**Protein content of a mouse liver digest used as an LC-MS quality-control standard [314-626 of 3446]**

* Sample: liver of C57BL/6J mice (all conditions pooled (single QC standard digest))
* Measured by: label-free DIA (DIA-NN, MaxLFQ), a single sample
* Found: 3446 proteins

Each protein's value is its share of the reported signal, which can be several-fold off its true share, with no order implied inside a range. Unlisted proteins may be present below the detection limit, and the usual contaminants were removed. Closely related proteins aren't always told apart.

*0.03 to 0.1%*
* Aadat Kynurenine/alpha-aminoadipate aminotransferase, mitochondrial [Q9WVM8]
* Aass Alpha-aminoadipic semialdehyde synthase, mitochondrial [Q99K67]
* Abat 4-aminobutyrate aminotransferase, mitochondrial [P61922]
* Acaa1a 3-ketoacyl-CoA thiolase A, peroxisomal [Q921H8]
* Acaa1b 3-ketoacyl-CoA thiolase B, peroxisomal [Q8VCH0]
* Aco2 Aconitate hydratase, mitochondrial [Q99KI0]
* Acp1 Low molecular weight phosphotyrosine protein phosphatase [Q9D358]
* Acsf2 Medium-chain acyl-CoA ligase ACSF2, mitochondrial [Q8VCW8]
* Actn1 Alpha-actinin-1 [Q7TPR4]
* Actr2 Actin-related protein 2 [P61161]
* Agmat Guanidino acid hydrolase, mitochondrial [A2AS89]
* Agxt Alanine--glyoxylate aminotransferase [O35423]
* Agxt2 Alanine--glyoxylate aminotransferase 2, mitochondrial [Q3UEG6]
* Aifm1 Apoptosis-inducing factor 1, mitochondrial [Q9Z0X1]
* Akr1d1 Aldo-keto reductase family 1 member D1 [Q8VCX1]
* Akr7a2 Aflatoxin B1 aldehyde reductase member 2 [Q8CG76]
* Alad Delta-aminolevulinic acid dehydratase [P10518]
* Amdhd1 Probable imidazolonepropionase [Q9DBA8]
* Anxa5 Annexin A5 [P48036]
* Apoa1 Apolipoprotein A-I [Q00623]
* Apoe Apolipoprotein E [P08226]
* Aspdh Aspartate dehydrogenase domain-containing protein [Q9DCQ2]
* Atp1a1 Sodium/potassium-transporting ATPase subunit alpha-1 [Q8VDN2]
* Atp1a2 Sodium/potassium-transporting ATPase subunit alpha-2 [Q6PIE5]
* B2m Beta-2-microglobulin [P01887]
* Baat Bile acid-CoA:amino acid N-acyltransferase [Q91X34]
* Bicd2 Protein bicaudal D homolog 2 [Q921C5]
* Bphl Serine hydrolase BPHL [Q8R164]
* Cbr1 Carbonyl reductase [NADPH] 1 [P48758]
* Cbs Cystathionine beta-synthase [Q91WT9]
* Cct8 T-complex protein 1 subunit theta [P42932]
* Ces1 Liver carboxylesterase 1 [Q8VCC2]
* Cfl1 Cofilin-1 [P18760]
* Chdh Choline dehydrogenase, mitochondrial [Q8BJ64]
* Cisd1 CDGSH iron-sulfur domain-containing protein 1 [Q91WS0]
* Cmbl Carboxymethylenebutenolidase homolog [Q8R1G2]
* Cox6b1 Cytochrome c oxidase subunit 6B1 [P56391]
* Cryaa Alpha-crystallin A chain [P24622]
* Cs Citrate synthase, mitochondrial [Q9CZU6]
* Ctsb Cathepsin B [P10605]
* Cyb5r3 NADH-cytochrome b5 reductase 3 [Q9DCN2]
* Cyp2a12 Cytochrome P450 2A12 [P56593]
* Cyp2a5 Cytochrome P450 2A5 [P20852]
* Cyp2c70 Cytochrome P450 2C70 [Q91W64]
* Cyp3a11 Cytochrome P450 3A11 [Q64459]
* Dbt Lipoamide acyltransferase component of branched-chain alpha-keto acid dehydrogenase complex, mitochondrial [P53395]
* Ddx39a ATP-dependent RNA helicase DDX39A [Q8VDW0]
* Decr2 Peroxisomal 2,4-dienoyl-CoA reductase [(3E)-enoyl-CoA-producing] [Q9WV68]
* Dhrs1 Dehydrogenase/reductase SDR family member 1 [Q99L04]
* Dpys Dihydropyrimidinase [Q9EQF5]
* Eci1 Enoyl-CoA delta isomerase 1, mitochondrial [P42125]
* Eef1b Elongation factor 1-beta [O70251]
* Eif5a Eukaryotic translation initiation factor 5A-1 [P63242]
* Eno3 Beta-enolase [P21550]
* Etfdh Electron transfer flavoprotein-ubiquinone oxidoreductase, mitochondrial [Q921G7]
* Fdx1 Adrenodoxin, mitochondrial [P46656]
* Fgg Fibrinogen gamma chain [Q8VCM7]
* Fkbp2 Peptidyl-prolyl cis-trans isomerase FKBP2 [P45878]
* Galm Galactose mutarotase [Q8K157]
* Ganab Neutral alpha-glucosidase AB [Q8BHN3]
* Gbe1 1,4-alpha-glucan-branching enzyme [Q9D6Y9]
* Got1 Aspartate aminotransferase, cytoplasmic [P05201]
* Gpi Glucose-6-phosphate isomerase [P06745]
* Gpt Alanine aminotransferase 1 [Q8QZR5]
* Gpt2 Alanine aminotransferase 2 [Q8BGT5]
* Gsta4 Glutathione S-transferase A4 [P24472]
* Gstk1 Glutathione S-transferase kappa 1 [Q9DCM2]
* Gsto1 Glutathione S-transferase omega-1 [O09131]
* H1-0 Histone H1.0 [P10922]
* H2az1/H2az2 Histone H2A.Z [P0C0S6]
* Hdhd3 Haloacid dehalogenase-like hydrolase domain-containing protein 3 [Q9CYW4]
* Hdlbp Vigilin [Q8VDJ3]
* Hibadh 3-hydroxyisobutyrate dehydrogenase, mitochondrial [Q99L13]
* Hibch 3-hydroxyisobutyryl-CoA hydrolase, mitochondrial [Q8QZS1]
* Hint2 Adenosine 5'-monophosphoramidase HINT2 [Q9D0S9]
* Hmgcl Hydroxymethylglutaryl-CoA lyase, mitochondrial [P38060]
* Hnrnpa2b1 Heterogeneous nuclear ribonucleoproteins A2/B1 [O88569]
* Hnrnpk Heterogeneous nuclear ribonucleoprotein K [P61979]
* Hnrnpu Heterogeneous nuclear ribonucleoprotein U [Q8VEK3]
* Hoga1 4-hydroxy-2-oxoglutarate aldolase, mitochondrial [Q9DCU9]
* Hsd17b12 Very-long-chain 3-oxoacyl-CoA reductase [O70503]
* Hsd17b13 17-beta-hydroxysteroid dehydrogenase 13 [Q8VCR2]
* Hsd17b2 Estradiol 17-beta-dehydrogenase 2 [P51658]
* Hsd3b5 NADPH-dependent 3-keto-steroid reductase Hsd3b5 [Q61694]
* Hsp90aa1 Heat shock protein HSP 90-alpha [P07901]
* Idh2 Isocitrate dehydrogenase [NADP], mitochondrial [P54071]
* Ivd Isovaleryl-CoA dehydrogenase, mitochondrial [Q9JHI5]
* Khk Ketohexokinase [P97328]
* Kmo Kynurenine 3-monooxygenase [Q91WN4]
* Lactb2 Endoribonuclease LACTB2 [Q99KR3]
* Lcp1 Plastin-2 [Q61233]
* Lgals9 Galectin-9 [O08573]
* Lman1 Protein ERGIC-53 [Q9D0F3]
* Lrrc59 Leucine-rich repeat-containing protein 59 [Q922Q8]
* Lypla1 Acyl-protein thioesterase 1 [P97823]
* Macroh2a1 Core histone macro-H2A.1 [Q9QZQ8]
* Maob Amine oxidase [flavin-containing] B [Q8BW75]
* Me1 NADP-dependent malic enzyme [P06801]
* Mocs3 Adenylyltransferase and sulfurtransferase MOCS3 [A2BDX3]
* Msra Mitochondrial peptide methionine sulfoxide reductase [Q9D6Y7]
* Mtarc2 Mitochondrial amidoxime reducing component 2 [Q922Q1]
* Mtatp8 ATP synthase F(0) complex subunit 8 [P03930]
* Mtch2 Mitochondrial carrier homolog 2 [Q791V5]
* Mttp Microsomal triglyceride transfer protein large subunit [O08601]
* Myh9 Myosin-9 [Q8VDD5]
* Nat8f2 N-acetyltransferase family 8 member 2 [Q8CHQ9]
* Ndrg2 Protein NDRG2 [Q9QYG0]
* Ndufa10 NADH dehydrogenase [ubiquinone] 1 alpha subcomplex subunit 10, mitochondrial [Q99LC3]
* Ndufa13 NADH dehydrogenase [ubiquinone] 1 alpha subcomplex subunit 13 [Q9ERS2]
* Ndufb1 NADH dehydrogenase [ubiquinone] 1 beta subcomplex subunit 1 [P0DN34]
* Ndufb10 NADH dehydrogenase [ubiquinone] 1 beta subcomplex subunit 10 [Q9DCS9]
* Ndufc2 NADH dehydrogenase [ubiquinone] 1 subunit C2 [Q9CQ54]
* Ndufs1 NADH-ubiquinone oxidoreductase 75 kDa subunit, mitochondrial [Q91VD9]
* Ndufs3 NADH dehydrogenase [ubiquinone] iron-sulfur protein 3, mitochondrial [Q9DCT2]
* Ndufs8 NADH dehydrogenase [ubiquinone] iron-sulfur protein 8, mitochondrial [Q8K3J1]
* Nherf1 Na(+)/H(+) exchange regulatory cofactor NHE-RF1 [P70441]
* Nit2 Omega-amidase NIT2 [Q9JHW2]
* Oat Ornithine aminotransferase, mitochondrial [P29758]
* Pabpc1 Polyadenylate-binding protein 1 [P29341]
* Paics Bifunctional phosphoribosylaminoimidazole carboxylase/phosphoribosylaminoimidazole succinocarboxamide synthetase [Q9DCL9]
* Pcbd1 Pterin-4-alpha-carbinolamine dehydratase [P61458]
* Pcbp1 Poly(rC)-binding protein 1 [P60335]
* Pcca Propionyl-CoA carboxylase alpha chain, mitochondrial [Q91ZA3]
* Pck1 Phosphoenolpyruvate carboxykinase, cytosolic [GTP] [Q9Z2V4]
* Pdha1 Pyruvate dehydrogenase E1 component subunit alpha, somatic form, mitochondrial [P35486]
* Pdia4 Protein disulfide-isomerase A4 [P08003]
* Pebp1 Phosphatidylethanolamine-binding protein 1 [P70296]
* Pfn1 Profilin-1 [P62962]
* Pik3r4 Phosphoinositide 3-kinase regulatory subunit 4 [Q8VD65]
* Pipox Peroxisomal sarcosine oxidase [Q9D826]
* Pnp Purine nucleoside phosphorylase [P23492]
* Pnpo Pyridoxine-5'-phosphate oxidase [Q91XF0]
* Pon1 Serum paraoxonase/arylesterase 1 [P52430]
* Por NADPH--cytochrome P450 reductase [P37040]
* Ppm1l Protein phosphatase 1L [Q8BHN0]
* Prdx2 Peroxiredoxin-2 [Q61171]
* Psap Prosaposin [Q61207]
* Psma1 Proteasome subunit alpha type-1 [Q9R1P4]
* Psmb2 Proteasome subunit beta type-2 [Q9R1P3]
* Psmd9 26S proteasome non-ATPase regulatory subunit 9 [Q9CR00]
* Psme1 Proteasome activator complex subunit 1 [P97371]
* Psmg2 Proteasome assembly chaperone 2 [Q9EST4]
* Ptms Parathymosin [Q9D0J8]
* Pxmp2 Peroxisomal membrane protein 2 [P42925]
* Ran GTP-binding nuclear protein Ran [P62827]
* Rbp1 Retinol-binding protein 1 [Q00915]
* Rdx Radixin [P26043]
* Reep6 Receptor expression-enhancing protein 6 [Q9JM62]
* Rpl10 Large ribosomal subunit protein uL16 [Q6ZWV3]
* Rpl11 Large ribosomal subunit protein uL5 [Q9CXW4]
* Rpl17 Large ribosomal subunit protein uL22 [Q9CPR4]
* Rpl18a Large ribosomal subunit protein eL20 [P62717]
* Rpl23 Large ribosomal subunit protein uL14 [P62830]
* Rpl23a Large ribosomal subunit protein uL23 [P62751]
* Rpl24 Large ribosomal subunit protein eL24 [Q8BP67]
* Rpl32 Large ribosomal subunit protein eL32 [P62911]
* Rpl34 Large ribosomal subunit protein eL34 [Q9D1R9]
* Rpl35 Large ribosomal subunit protein uL29 [Q6ZWV7]
* Rpl36 Large ribosomal subunit protein eL36 [P47964]
* Rpl5 Large ribosomal subunit protein uL18 [P47962]
* Rpl9 Large ribosomal subunit protein uL6 [P51410]
* Rplp0 Large ribosomal subunit protein uL10 [P14869]
* Rps10 Small ribosomal subunit protein eS10 [P63325]
* Rps11 Small ribosomal subunit protein uS17 [P62281]
* Rps12 Small ribosomal subunit protein eS12 [P63323]
* Rps14 Small ribosomal subunit protein uS11 [P62264]
* Rps15 Small ribosomal subunit protein uS19 [P62843]
* Rps16 Small ribosomal subunit protein uS9 [P14131]
* Rps19 Small ribosomal subunit protein eS19 [Q9CZX8]
* Rps20 Small ribosomal subunit protein uS10 [P60867]
* Rps21 Small ribosomal subunit protein eS21 [Q9CQR2]
* Rps23 Small ribosomal subunit protein uS12 [P62267]
* Rps29 Small ribosomal subunit protein uS14 [P62274]
* Rrbp1 Ribosome-binding protein 1 [Q99PL5]
* Serpina1a/Serpina1c Alpha-1-antitrypsin 1-1 [P07758]
* Shmt1 Serine hydroxymethyltransferase, cytosolic [P50431]
* Slc25a1 Tricarboxylate transport protein, mitochondrial [Q8JZU2]
* Slc25a15 Mitochondrial ornithine transporter 1 [Q9WVD5]
* Slc25a20 Mitochondrial carnitine/acylcarnitine carrier protein [Q9Z2Z6]
* Slc27a2 Long-chain fatty acid transport protein 2 [O35488]
* Slc27a5 Long-chain fatty acid transport protein 5 [Q4LDG0]
* Snd1 Staphylococcal nuclease domain-containing protein 1 [Q78PY7]
* Spr Sepiapterin reductase [Q64105]
* Srsf3 Serine/arginine-rich splicing factor 3 [P84104]
* Ssr1 Translocon-associated protein subunit alpha [Q9CY50]
* Ssr4 Translocon-associated protein subunit delta [Q62186]
* Sucla2 Succinate--CoA ligase [ADP-forming] subunit beta, mitochondrial [Q9Z2I9]
* Suclg1 Succinate--CoA ligase [ADP/GDP-forming] subunit alpha, mitochondrial [Q9WUM5]
* Suclg2 Succinate--CoA ligase [GDP-forming] subunit beta, mitochondrial [Q9Z2I8]
* Sult1a1 Sulfotransferase 1A1 [P52840]
* Sult2a1 Sulfotransferase 2A1 [P52843]
* Suox Sulfite oxidase, mitochondrial [Q8R086]
* Surf4 Surfeit locus protein 4 [Q64310]
* Taldo1 Transaldolase [Q93092]
* Tf Serotransferrin [Q921I1]
* Thrsp Thyroid hormone-inducible hepatic protein [Q62264]
* Timm8a1 Mitochondrial import inner membrane translocase subunit Tim8 A [Q9WVA2]
* Tmem205 Transmembrane protein 205 [Q91XE8]
* Tmt1b Thiol S-methyltransferase TMT1B [Q9DD20]
* Top2b DNA topoisomerase 2-beta [Q64511]
* Tpm1 Tropomyosin alpha-1 chain [P58771]
* Ttc36 Tetratricopeptide repeat protein 36 [Q8VBW8]
* Ttr Transthyretin [P07309]
* Uba1 Ubiquitin-like modifier-activating enzyme 1 [Q02053]
* Ube2n Ubiquitin-conjugating enzyme E2 N [P61089]
* Ube2v1 Ubiquitin-conjugating enzyme E2 variant 1 [Q9CZY3]
* Ugdh UDP-glucose 6-dehydrogenase [O70475]
* Ugp2 UTP--glucose-1-phosphate uridylyltransferase [Q91ZJ5]
* Uqcrb Cytochrome b-c1 complex subunit 7 [Q9D855]
* Uqcrfs1 Cytochrome b-c1 complex subunit Rieske, mitochondrial [Q9CR68]
* Vcp Transitional endoplasmic reticulum ATPase [Q01853]
* Vdac1 Non-selective voltage-gated ion channel VDAC1 [Q60932]
* Ywhaz 14-3-3 protein zeta/delta [P63101]

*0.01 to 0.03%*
* Acox2 Peroxisomal acyl-coenzyme A oxidase 2 [Q9QXD1]
* Acsm5 Acyl-coenzyme A synthetase ACSM5, mitochondrial [Q8BGA8]
* Acy3 N-acyl-aromatic-L-amino acid amidohydrolase (carboxylate-forming) [Q91XE4]
* Aldoa Fructose-bisphosphate aldolase A [P05064]
* Amacr Alpha-methylacyl-CoA racemase [O09174]
* Ap2s1 AP-2 complex subunit sigma [P62743]
* Arhgdia Rho GDP-dissociation inhibitor 1 [Q99PT1]
* Arpc4 Actin-related protein 2/3 complex subunit 4 [P59999]
* Auh Methylglutaconyl-CoA hydratase, mitochondrial [Q9JLZ3]
* Calu Calumenin [O35887]
* Cbr4 3-oxoacyl-[acyl-carrier-protein] reductase [Q91VT4]
* Cdv3 Protein CDV3 [Q4VAA2]
* Cmpk1 UMP-CMP kinase [Q9DBP5]
* Coasy Bifunctional coenzyme A synthase [Q9DBL7]
* Col1a2 Collagen alpha-2(I) chain [Q01149]
* Cpt1a Carnitine O-palmitoyltransferase 1, liver isoform [P97742]
* Cyb5b Cytochrome b5 type B [Q9CQX2]
* Cyp2c40 Cytochrome P450 2C40 [P56657]
* Cyp4v2 Cytochrome P450 4V2 [Q9DBW0]
* Dars1 Aspartate--tRNA ligase, cytoplasmic [Q922B2]
* Ddx17 Probable ATP-dependent RNA helicase DDX17 [Q501J6]
* Ddx3x ATP-dependent RNA helicase DDX3X [Q62167]
* Dhrs4 Dehydrogenase/reductase SDR family member 4 [Q99LB2]
* Dip2a Disco-interacting protein 2 homolog A [Q8BWT5]
* Dpp4 Dipeptidyl peptidase 4 [P28843]
* Dpyd Dihydropyrimidine dehydrogenase [NADP(+)] [Q8CHR6]
* Dync1li1 Cytoplasmic dynein 1 light intermediate chain 1 [Q8R1Q8]
* Echdc1 Ethylmalonyl-CoA decarboxylase [Q9D9V3]
* Echdc2 Enoyl-CoA hydratase domain-containing protein 2, mitochondrial [Q3TLP5]
* Echdc3 Enoyl-CoA hydratase domain-containing protein 3, mitochondrial [Q9D7J9]
* Eif4b Eukaryotic translation initiation factor 4B [Q8BGD9]
* Eppk1 Epiplakin [Q8R0W0]
* Ethe1 Persulfide dioxygenase ETHE1, mitochondrial [Q9DCM0]
* Fdps Farnesyl pyrophosphate synthase [Q920E5]
* Gc Vitamin D-binding protein [P21614]
* Gclc Glutamate--cysteine ligase catalytic subunit [P97494]
* Gm4952 Glycine N-acyltransferase-like protein [Q5FW57]
* Gnb2 Guanine nucleotide-binding protein G(I)/G(S)/G(T) subunit beta-2 [P62880]
* Gsr Glutathione reductase, mitochondrial [P47791]
* Gss Glutathione synthetase [P51855]
* Gys2 Glycogen [starch] synthase, liver [Q8VCB3]
* H2-K1 H-2 class I histocompatibility antigen, K-B alpha chain [P01901]
* H6pd GDH/6PGL endoplasmic bifunctional protein [Q8CFX1]
* Hacl1 2-hydroxyacyl-CoA lyase 1 [Q9QXE0]
* Hnrnpa3 Heterogeneous nuclear ribonucleoprotein A3 [Q8BG05]
* Hsd17b8 (3R)-3-hydroxyacyl-CoA dehydrogenase [P50171]
* Hyou1 Hypoxia up-regulated protein 1 [Q9JKR6]
* Keg1 Glycine N-acyltransferase-like protein Keg1 [Q9DCY0]
* Kyat1 Kynurenine--oxoglutarate transaminase 1 [Q8BTY1]
* Kynu Kynureninase [Q9CXF0]
* Lamp2 Lysosome-associated membrane glycoprotein 2 [P17047]
* Ldhd Probable D-lactate dehydrogenase, mitochondrial [Q7TNG8]
* Mccc1 Methylcrotonoyl-CoA carboxylase subunit alpha, mitochondrial [Q99MR8]
* Mettl26 Methyltransferase-like 26 [Q9DCS2]
* Mpc1 Mitochondrial pyruvate carrier 1 [P63030]
* Mpc2 Mitochondrial pyruvate carrier 2 [Q9D023]
* Nampt Nicotinamide phosphoribosyltransferase [Q99KQ4]
* Nars1 Asparagine--tRNA ligase, cytoplasmic [Q8BP47]
* Ncl Nucleolin [P09405]
* Ndufa8 NADH dehydrogenase [ubiquinone] 1 alpha subcomplex subunit 8 [Q9DCJ5]
* Ndufa9 NADH dehydrogenase [ubiquinone] 1 alpha subcomplex subunit 9, mitochondrial [Q9DC69]
* Ndufb11 NADH dehydrogenase [ubiquinone] 1 beta subcomplex subunit 11, mitochondrial [O09111]
* Ndufb8 NADH dehydrogenase [ubiquinone] 1 beta subcomplex subunit 8, mitochondrial [Q9D6J5]
* Ndufv1 NADH dehydrogenase [ubiquinone] flavoprotein 1, mitochondrial [Q91YT0]
* Pa2g4 Proliferation-associated protein 2G4 [P50580]
* Pdhb Pyruvate dehydrogenase E1 component subunit beta, mitochondrial [Q9D051]
* Pgam2 Phosphoglycerate mutase 2 [O70250]
* Pgd 6-phosphogluconate dehydrogenase, decarboxylating [Q9DCD0]
* Pm20d1 N-fatty-acyl-amino acid synthase/hydrolase PM20D1 [Q8C165]
* Ppp2r1a Serine/threonine-protein phosphatase 2A 65 kDa regulatory subunit A alpha isoform [Q76MZ3]
* Psma4 Proteasome subunit alpha type-4 [Q9R1P0]
* Psma6 Proteasome subunit alpha type-6 [Q9QUM9]
* Psma7 Proteasome subunit alpha type-7 [Q9Z2U0]
* Psmb1 Proteasome subunit beta type-1 [O09061]
* Psme2 Proteasome activator complex subunit 2 [P97372]
* Pzp Pregnancy zone protein [Q61838]
* Q91V76 Ester hydrolase C11orf54 homolog
* Rab1a Ras-related protein Rab-1A [P62821]
* Rap1b Ras-related protein Rap-1b [Q99JI6]
* Rnh1 Ribonuclease inhibitor [Q91VI7]
* Rpl19 Large ribosomal subunit protein eL19 [P84099]
* Rpl29 Large ribosomal subunit protein eL29 [P47915]
* Rplp1 Large ribosomal subunit protein P1 [P47955]
* Rpn2 Dolichyl-diphosphooligosaccharide--protein glycosyltransferase subunit 2 [Q9DBG6]
* Sec61b Protein transport protein Sec61 subunit beta [Q9CQS8]
* Sfxn1 Sideroflexin-1 [Q99JR1]
* Slc25a11 Mitochondrial 2-oxoglutarate/malate carrier protein [Q9CR62]
* Slc25a22 Mitochondrial glutamate carrier 1 [Q9D6M3]
* Srsf4 Serine/arginine-rich splicing factor 4 [Q8VE97]
* Stt3a Dolichyl-diphosphooligosaccharide--protein glycosyltransferase subunit STT3A [P46978]
* Tars1 Threonine--tRNA ligase 1, cytoplasmic [Q9D0R2]
* Tgm2 Protein-glutamine gamma-glutamyltransferase 2 [P21981]
* Timm13 Mitochondrial import inner membrane translocase subunit Tim13 [P62075]
* Txnl1 Thioredoxin-like protein 1 [Q8CDN6]
* Ugt1a6 UDP-glucuronosyltransferase 1A6 [Q64435]
* Ugt3a2 UDP-glucuronosyltransferase 3A2 [Q8JZZ0]
* Uqcrq Cytochrome b-c1 complex subunit 8 [Q9CQ69]
* Usp14 Ubiquitin carboxyl-terminal hydrolase 14 [Q9JMA1]
* Vdac2 Non-selective voltage-gated ion channel VDAC2 [Q60930]
* Ywhae 14-3-3 protein epsilon [P62259]